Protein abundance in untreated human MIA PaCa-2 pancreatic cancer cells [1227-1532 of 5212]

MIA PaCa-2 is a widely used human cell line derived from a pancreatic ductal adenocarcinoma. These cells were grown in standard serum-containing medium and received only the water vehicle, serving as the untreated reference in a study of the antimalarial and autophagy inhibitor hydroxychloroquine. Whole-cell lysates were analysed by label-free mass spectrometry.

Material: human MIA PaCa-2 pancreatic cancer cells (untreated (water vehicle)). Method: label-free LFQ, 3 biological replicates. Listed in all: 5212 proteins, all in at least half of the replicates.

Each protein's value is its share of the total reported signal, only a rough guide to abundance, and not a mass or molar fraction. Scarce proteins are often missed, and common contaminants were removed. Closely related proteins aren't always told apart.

Reticulon-3 (RTN3): 0.015%; ADP-ribosylation factor-like protein 8B (ARL8B): 0.015%; Dolichyl-diphosphooligosaccharide--protein glycosyltransferase subunit DAD1 (DAD1): 0.015%; Enhancer of mRNA-decapping protein 4 (EDC4): 0.015%; Thimet oligopeptidase (THOP1): 0.015%; Importin subunit alpha-4 (KPNA3): 0.015%; Signal recognition particle subunit SRP68 (SRP68): 0.015%; Ragulator complex protein LAMTOR5 (LAMTOR5): 0.015%.
U6 snRNA-associated Sm-like protein LSm3 (LSM3): 0.015%; Ubiquitin-conjugating enzyme E2 E3 (UBE2E3/UBE2E2): 0.015%; 5'-nucleotidase domain-containing protein 1 (NT5DC1): 0.015%; 28S rRNA (cytosine(4447)-C(5))-methyltransferase (NOP2): 0.015%; Serine/arginine-rich splicing factor 11 (SRSF11): 0.015%; RNA transcription, translation and transport factor protein (RTRAF): 0.015%; Vesicle-fusing ATPase (NSF): 0.015%; Guanine nucleotide-binding protein-like 3 (GNL3): 0.015%.
Ribonucleoprotein PTB-binding 1 (RAVER1): 0.015%; Growth factor receptor-bound protein 2 (GRB2): 0.015%; Stalled ribosome sensor GCN1 (GCN1): 0.015%; Prosaposin (PSAP): 0.015%; BRCA2-interacting transcriptional repressor EMSY (EMSY): 0.015%; N-terminal Xaa-Pro-Lys N-methyltransferase 1 (NTMT1): 0.015%; Monocarboxylate transporter 4 (SLC16A3): 0.015%; Drebrin-like protein (DBNL): 0.015%.
Kinesin-like protein KIFC1 (KIFC1): 0.015%; 2,4-dienoyl-CoA reductase [(3E)-enoyl-CoA-producing], mitochondrial (DECR1): 0.015%; Histone H1.3 (H1-3/H1-1): 0.015%, seen in 2 of 3; Mitochondrial inner membrane m-AAA protease component AFG3L2 (AFG3L2): 0.015%; Eukaryotic translation initiation factor 4E (EIF4E): 0.015%; Hepatoma-derived growth factor-related protein 2 (HDGFL2): 0.015%; Protein flightless-1 homolog (FLII): 0.014%; Cytosol aminopeptidase (LAP3): 0.014%.
Mitochondrial import inner membrane translocase subunit Tim9 (TIMM9): 0.014%; Glucosamine 6-phosphate N-acetyltransferase (GNPNAT1): 0.014%; 26S proteasome non-ATPase regulatory subunit 10 (PSMD10): 0.014%; Guanine nucleotide-binding protein G(i) subunit alpha-3 (GNAI3): 0.014%; Heterogeneous nuclear ribonucleoprotein U-like protein 2 (HNRNPUL2): 0.014%; Presequence protease, mitochondrial (PITRM1): 0.014%; BRISC complex subunit Abraxas 2 (ABRAXAS2): 0.014%; Histone H1.0 (H1-0): 0.014%.
Density-regulated protein (DENR): 0.014%; Acyl-coenzyme A thioesterase 9, mitochondrial (ACOT9): 0.014%; cAMP-dependent protein kinase type I-alpha regulatory subunit (PRKAR1A): 0.014%; Leukocyte elastase inhibitor (SERPINB1): 0.014%; Nucleolar complex protein 2 homolog (NOC2L): 0.014%; Protein cholesin (CHLSN): 0.014%; ATP-dependent 6-phosphofructokinase, muscle type (PFKM): 0.014%; Calcium homeostasis endoplasmic reticulum protein (CHERP): 0.014%.
Protein diaphanous homolog 1 (DIAPH1): 0.014%; Nucleoplasmin-3 (NPM3): 0.014%; U3 small nucleolar RNA-associated protein 18 homolog (UTP18): 0.014%; Protein TFG (TFG): 0.014%; Sepiapterin reductase (SPR): 0.014%; Aldehyde dehydrogenase family 3 member A2 (ALDH3A2): 0.014%; Adapter molecule crk (CRK): 0.014%; EF-hand domain-containing protein D2 (EFHD2): 0.014%.
Ras-related protein Rap-2b (RAP2B): 0.014%; NADH dehydrogenase [ubiquinone] 1 beta subcomplex subunit 10 (NDUFB10): 0.014%; Succinate--CoA ligase [GDP-forming] subunit beta, mitochondrial (SUCLG2): 0.014%; Mitochondrial carrier homolog 2 (MTCH2): 0.014%; Mitochondrial import inner membrane translocase subunit TIM50 (TIMM50): 0.014%; Ubiquitin-like protein 5 (UBL5): 0.014%; Dynamin-like GTPase OPA1, mitochondrial (OPA1): 0.014%; Bystin (BYSL): 0.014%.
Dedicator of cytokinesis protein 11 (DOCK11): 0.014%; CD9 antigen (CD9): 0.014%; Eukaryotic translation initiation factor 2A (EIF2A): 0.014%; EH domain-containing protein 1 (EHD1): 0.014%; Complex III assembly factor LYRM7 (LYRM7): 0.014%; Hexokinase-1 (HK1): 0.014%; Cold-inducible RNA-binding protein (CIRBP): 0.014%; Serine/threonine-protein phosphatase 4 catalytic subunit (PPP4C): 0.014%.
Cytoplasmic dynein 1 light intermediate chain 2 (DYNC1LI2): 0.014%; Asparagine synthetase [glutamine-hydrolyzing] (ASNS): 0.014%; Luc7-like protein 3 (LUC7L3): 0.014%; Histone deacetylase 2 (HDAC2): 0.014%; 5'-nucleotidase (NT5E): 0.014%; 14 kDa phosphohistidine phosphatase (PHPT1): 0.014%; Sulfiredoxin-1 (SRXN1): 0.014%; Serine/arginine-rich splicing factor 10 (SRSF10): 0.014%.
Host cell factor 1 (HCFC1): 0.014%; Pyrroline-5-carboxylate reductase 2 (PYCR2): 0.014%; Echinoderm microtubule-associated protein-like 4 (EML4): 0.014%; Annexin A11 (ANXA11): 0.014%; Tight junction protein 1 (TJP1): 0.014%; Dynein light chain Tctex-type 1 (DYNLT1): 0.014%; Programmed cell death protein 6 (PDCD6): 0.014%; Sequestosome-1 (SQSTM1): 0.014%.
Polyglutamine-binding protein 1 (PQBP1): 0.014%; NEDD8-activating enzyme E1 regulatory subunit (NAE1): 0.014%; Coatomer subunit zeta-1 (COPZ1): 0.014%; Alpha-soluble NSF attachment protein (NAPA): 0.014%; Receptor-type tyrosine-protein phosphatase F (PTPRF): 0.014%; Cation-dependent mannose-6-phosphate receptor (M6PR): 0.014%; 26S proteasome non-ATPase regulatory subunit 9 (PSMD9): 0.014%; Pescadillo homolog (PES1): 0.014%.
Tyrosine-protein phosphatase non-receptor type 2 (PTPN2): 0.014%; Stearoyl-CoA desaturase (SCD): 0.013%; Phosphatidylinositol transfer protein beta isoform (PITPNB): 0.013%; Splicing factor 3B subunit 4 (SF3B4): 0.013%; Ubiquitin carboxyl-terminal hydrolase isozyme L5 (UCHL5): 0.013%; Galactokinase (GALK1): 0.013%; Histone H1.10 (H1-10): 0.013%; AP-3 complex subunit beta-1 (AP3B1): 0.013%.
AP-2 complex subunit alpha-1 (AP2A1): 0.013%; Biliverdin reductase A (BLVRA): 0.013%; Mesencephalic astrocyte-derived neurotrophic factor (MANF): 0.013%; Rho GTPase-activating protein 1 (ARHGAP1): 0.013%; Pre-mRNA-processing factor 40 homolog A (PRPF40A): 0.013%; AP-2 complex subunit alpha-2 (AP2A2): 0.013%; Adenylate kinase 4, mitochondrial (AK4): 0.013%; Protein phosphatase 1 regulatory subunit 14B (PPP1R14B): 0.013%.
Glutaredoxin-related protein 5, mitochondrial (GLRX5): 0.013%; Cyclin-dependent kinases regulatory subunit 2 (CKS2): 0.013%; Protein disulfide-isomerase A5 (PDIA5): 0.013%; Serine/threonine-protein phosphatase 2A 56 kDa regulatory subunit delta isoform (PPP2R5D): 0.013%; Vacuolar protein sorting-associated protein VTA1 homolog (VTA1): 0.013%; Acyl-protein thioesterase 2 (LYPLA2): 0.013%; Mitochondrial-processing peptidase subunit beta (PMPCB): 0.013%; Probable ATP-dependent RNA helicase DDX23 (DDX23): 0.013%.
Golgi reassembly-stacking protein 2 (GORASP2): 0.013%; Very long chain fatty acid elongase 1 (ELOVL1): 0.013%; Nuclear envelope pore membrane protein POM 121C (POM121C): 0.013%; eEF1A lysine and N-terminal methyltransferase (METTL13): 0.013%; Muscleblind-like protein 1 (MBNL1): 0.013%; RNA-binding protein with serine-rich domain 1 (RNPS1): 0.013%; Pumilio homolog 3 (PUM3): 0.013%; Synaptogyrin-2 (SYNGR2): 0.013%.
COP9 signalosome complex subunit 6 (COPS6): 0.013%; AP-1 complex subunit beta-1 (AP1B1): 0.013%; Retinol dehydrogenase 11 (RDH11): 0.013%; DnaJ homolog subfamily C member 8 (DNAJC8): 0.013%; Signal transducer and activator of transcription 1-alpha/beta (STAT1): 0.013%; Zinc phosphodiesterase ELAC protein 2 (ELAC2): 0.013%; 45 kDa calcium-binding protein (SDF4): 0.013%; Lysosome-associated membrane glycoprotein 1 (LAMP1): 0.013%.
Palmitoyl-protein thioesterase ABHD10, mitochondrial (ABHD10): 0.013%; Metastasis-associated protein MTA2 (MTA2): 0.013%; Diphosphoinositol polyphosphate phosphohydrolase 3-beta (NUDT11/NUDT10): 0.013%; Ribosomal protein S6 kinase alpha-3 (RPS6KA3): 0.013%; Centrosomal protein of 170 kDa (CEP170): 0.013%; Translation initiation factor eIF2B subunit delta (EIF2B4): 0.013%; Dipeptidyl peptidase 3 (DPP3): 0.013%; Succinate--CoA ligase [ADP-forming] subunit beta, mitochondrial (SUCLA2): 0.013%.
Ras-related protein Rab-9A (RAB9A): 0.013%; Insulin-like growth factor 2 mRNA-binding protein 2 (IGF2BP2): 0.013%; Peptidyl-prolyl cis-trans isomerase NIMA-interacting 1 (PIN1): 0.013%; Protein RER1 (RER1): 0.013%; Transcription elongation factor A protein-like 4 (TCEAL4): 0.013%; Splicing factor 3A subunit 2 (SF3A2): 0.013%; Cytochrome b-c1 complex subunit 9 (UQCR10): 0.013%; Dynamin-2 (DNM2): 0.013%.
Ubiquitin-conjugating enzyme E2 S (UBE2S): 0.013%; NEDD8-activating enzyme E1 catalytic subunit (UBA3): 0.013%; Probable rRNA-processing protein EBP2 (EBNA1BP2): 0.013%; Vacuolar protein sorting-associated protein 16 homolog (VPS16): 0.013%; Symplekin (SYMPK): 0.013%; Fatty acid CoA ligase Acsl3 (ACSL3): 0.013%; Hydroxyacyl-coenzyme A dehydrogenase, mitochondrial (HADH): 0.013%; Spermatid perinuclear RNA-binding protein (STRBP): 0.013%.
Nuclear pore complex protein Nup155 (NUP155): 0.013%; Glutamate-rich WD repeat-containing protein 1 (GRWD1): 0.013%; Coiled-coil domain-containing protein 86 (CCDC86): 0.013%; Major vault protein (MVP): 0.013%; Scaffold attachment factor B1 (SAFB): 0.013%; Thiopurine S-methyltransferase (TPMT): 0.013%; Thiosulfate sulfurtransferase (TST): 0.013%; mRNA export factor RAE1 (RAE1): 0.013%.
V-type proton ATPase subunit E 1 (ATP6V1E1): 0.013%; Alpha-ketoglutarate dehydrogenase component 4 (KGD4): 0.013%; Selenide, water dikinase 1 (SEPHS1): 0.013%; Chloride intracellular channel protein 4 (CLIC4): 0.013%; Ras suppressor protein 1 (RSU1): 0.013%; Syntenin-1 (SDCBP): 0.013%; Pyrroline-5-carboxylate reductase 3 (PYCR3): 0.013%; Large ribosomal subunit protein mL43 (MRPL43): 0.013%.
Transcription elongation regulator 1 (TCERG1): 0.013%; Insulin-degrading enzyme (IDE): 0.013%; ATP-dependent RNA helicase DDX18 (DDX18): 0.013%; Nuclear protein localization protein 4 homolog (NPLOC4): 0.013%; V-type proton ATPase subunit H (ATP6V1H): 0.013%; Phosphatidylinositol-binding clathrin assembly protein (PICALM): 0.013%; SUMO-activating enzyme subunit 1 (SAE1): 0.012%; Plasma membrane calcium-transporting ATPase 4 (ATP2B4): 0.012%.
GDP-fucose protein O-fucosyltransferase 1 (POFUT1): 0.012%; Extended synaptotagmin-1 (ESYT1): 0.012%; RNA-binding protein 12 (RBM12): 0.012%; DNA repair protein RAD50 (RAD50): 0.012%; PAT complex subunit CCDC47 (CCDC47): 0.012%; Zinc finger protein 593 (ZNF593): 0.012%; Glutaminase kidney isoform, mitochondrial (GLS): 0.012%; V-type proton ATPase subunit D (ATP6V1D): 0.012%.
Secretory carrier-associated membrane protein 1 (SCAMP1): 0.012%; Ribosome biogenesis protein WDR12 (WDR12): 0.012%; Constitutive coactivator of PPAR-gamma-like protein 1 (FAM120A): 0.012%; Replication protein A 14 kDa subunit (RPA3): 0.012%; Nucleolysin TIAR (TIAL1): 0.012%; Omega-amidase NIT2 (NIT2): 0.012%; NADH-cytochrome b5 reductase 3 (CYB5R3): 0.012%; 5'-deoxynucleotidase HDDC2 (HDDC2): 0.012%.
Epoxide hydrolase 1 (EPHX1): 0.012%; Cullin-2 (CUL2): 0.012%; Importin-9 (IPO9): 0.012%; PDZ domain-containing protein GIPC1 (GIPC1): 0.012%; Torsin-1A-interacting protein 2 (TOR1AIP2): 0.012%; Adenylyl cyclase-associated protein 2 (CAP2): 0.012%; Calcium-binding and coiled-coil domain-containing protein 2 (CALCOCO2): 0.012%; Breast cancer anti-estrogen resistance protein 3 (BCAR3): 0.012%.
Nuclear cap-binding protein subunit 1 (NCBP1): 0.012%; Nardilysin (NRDC): 0.012%; Glycogen [starch] synthase, muscle (GYS1): 0.012%; Replication protein A 70 kDa DNA-binding subunit (RPA1): 0.012%; Dipeptidyl peptidase 9 (DPP9): 0.012%; Calcineurin B homologous protein 1 (CHP1): 0.012%; Nuclear pore complex protein Nup153 (NUP153): 0.012%; Torsin-1B (TOR1B): 0.012%.
Signal recognition particle subunit SRP54 (SRP54): 0.012%; Cathepsin Z (CTSZ): 0.012%; AP-1 complex subunit mu-1 (AP1M1): 0.012%; E3 ubiquitin-protein ligase LRSAM1 (LRSAM1): 0.012%; Major prion protein (PRNP): 0.012%; Ribosome-binding protein 1 (RRBP1): 0.012%; WD repeat-containing protein 18 (WDR18): 0.012%; Pleiotropic regulator 1 (PLRG1): 0.012%.
Adenosine 5'-monophosphoramidase HINT2 (HINT2): 0.012%; DNA mismatch repair protein Msh6 (MSH6): 0.012%; Histone-lysine N-methyltransferase SETDB1 (SETDB1): 0.012%; Uridine-cytidine kinase 2 (UCK2): 0.012%; Enoyl-CoA delta isomerase 2 (ECI2): 0.012%; H/ACA ribonucleoprotein complex subunit 3 (NOP10): 0.012%; Xaa-Arg dipeptidase (PM20D2): 0.012%; Dihydrolipoyllysine-residue acetyltransferase component of pyruvate dehydrogenase complex, mitochondrial (DLAT): 0.012%.
Protein NipSnap homolog 2 (NIPSNAP2): 0.012%; Large ribosomal subunit protein uL4m (MRPL4): 0.012%; Tropomodulin-3 (TMOD3): 0.012%; U5 small nuclear ribonucleoprotein 40 kDa protein (SNRNP40): 0.012%; PC4 and SFRS1-interacting protein (PSIP1): 0.012%; Vesicle-trafficking protein SEC22b (SEC22B): 0.012%; Ubiquitin-like protein ISG15 (ISG15): 0.012%; Tyrosine-protein kinase BAZ1B (BAZ1B): 0.012%.
Cystathionine beta-synthase (CBS): 0.012%; G-rich sequence factor 1 (GRSF1): 0.012%; HLA class I histocompatibility antigen, C alpha chain (HLA-C): 0.012%; Nucleolar GTP-binding protein 2 (GNL2): 0.012%; Ras-related protein Rab-32 (RAB32): 0.012%; Cytochrome b-c1 complex subunit Rieske, mitochondrial (UQCRFS1/UQCRFS1P1): 0.012%; Proteasome assembly chaperone 2 (PSMG2): 0.012%; General transcription factor IIF subunit 2 (GTF2F2): 0.012%.
26S proteasome non-ATPase regulatory subunit 5 (PSMD5): 0.012%; Bleomycin hydrolase (BLMH): 0.012%; Stromal cell-derived factor 2-like protein 1 (SDF2L1): 0.012%; Cytoskeleton-associated protein 5 (CKAP5): 0.012%; Amyloid-beta precursor protein (APP): 0.012%; Large proline-rich protein BAG6 (BAG6): 0.012%; COP9 signalosome complex subunit 2 (COPS2): 0.012%; RAB7A-interacting MON1-CCZ1 complex subunit 1 (RIMOC1): 0.012%.
Proteasome assembly chaperone 3 (PSMG3): 0.012%; Mini-chromosome maintenance complex-binding protein (MCMBP): 0.012%; Copine-3 (CPNE3): 0.012%; Isocitrate dehydrogenase [NAD] subunit beta, mitochondrial (IDH3B): 0.012%; Vacuolar protein sorting-associated protein 4B (VPS4B): 0.012%; Exportin-7 (XPO7): 0.012%; Glycylpeptide N-tetradecanoyltransferase 1 (NMT1): 0.012%; Growth hormone-inducible transmembrane protein (GHITM): 0.012%.
Prolyl 3-hydroxylase 1 (P3H1): 0.012%; U6 snRNA-associated Sm-like protein LSm5 (LSM5): 0.012%; Protein dpy-30 homolog (DPY30): 0.012%; DNA mismatch repair protein Msh2 (MSH2): 0.012%; Calcium load-activated calcium channel (TMCO1): 0.012%; Activating signal cointegrator 1 complex subunit 3 (ASCC3): 0.012%; Tyrosine--tRNA ligase, mitochondrial (YARS2): 0.012%; Cysteine-rich protein 2 (CRIP2): 0.012%.
Dynactin subunit 1 (DCTN1): 0.012%; Diablo IAP-binding mitochondrial protein (DIABLO): 0.011%; Prostaglandin reductase 1 (PTGR1): 0.011%; Small ribosomal subunit protein mS34 (MRPS34): 0.011%; Methylthioribulose-1-phosphate dehydratase (APIP): 0.011%; 3-mercaptopyruvate sulfurtransferase (MPST): 0.011%; Craniofacial development protein 1 (CFDP1): 0.011%; Ubiquitin-like modifier-activating enzyme 5 (UBA5): 0.011%.
Protein NDRG3 (NDRG3): 0.011%; Astrocytic phosphoprotein PEA-15 (PEA15): 0.011%; RNA-binding protein 34 (RBM34): 0.011%; ATP-dependent DNA/RNA helicase DHX36 (DHX36): 0.011%; Interferon-induced transmembrane protein 3 (IFITM3): 0.011%; E3 ubiquitin-protein ligase RNF181 (RNF181): 0.011%; Protein PRRC2C (PRRC2C): 0.011%; Annexin A4 (ANXA4): 0.011%.
WD repeat-containing protein 43 (WDR43): 0.011%; E3 ubiquitin-protein ligase RBX1 (RBX1): 0.011%; Phosphorylated adapter RNA export protein (PHAX): 0.011%; Dimethyladenosine transferase (DIMT1): 0.011%; Paraspeckle component 1 (PSPC1): 0.011%; Ribosomal biogenesis protein LAS1L (LAS1L): 0.011%; MKI67 FHA domain-interacting nucleolar phosphoprotein (NIFK): 0.011%; Oxygen-dependent coproporphyrinogen-III oxidase, mitochondrial (CPOX): 0.011%.
Intraflagellar transport protein 25 homolog (IFT25): 0.011%; DNA-directed RNA polymerases I, II, and III subunit RPABC1 (POLR2E): 0.011%; Mannose-P-dolichol utilization defect 1 protein (MPDU1): 0.011%; Delta(14)-sterol reductase LBR (LBR): 0.011%; Jupiter microtubule associated homolog 2 (JPT2): 0.011%; SAFB-like transcription modulator (SLTM): 0.011%; PDZ and LIM domain protein 7 (PDLIM7): 0.011%; Cell division cycle protein 20 homolog (CDC20): 0.011%.
Sorting nexin-27 (SNX27): 0.011%; D-aminoacyl-tRNA deacylase 1 (DTD1): 0.011%.